COMMD4 (COMM domain containing 4) in Chlorocebus sabaeus

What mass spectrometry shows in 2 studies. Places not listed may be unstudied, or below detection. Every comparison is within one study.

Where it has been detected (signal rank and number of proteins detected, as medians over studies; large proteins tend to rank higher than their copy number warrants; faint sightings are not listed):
* COS-7 cells | rank 2400 of 7900 (1 study)
* Vero E6 cells | rank 3900 of 6100 (1 study)
* Vero E6 cells (Chlorocebus sabaeus with Severe acute respiratory syndrome coronavirus 2) | rank 4100 of 6100 (1 study)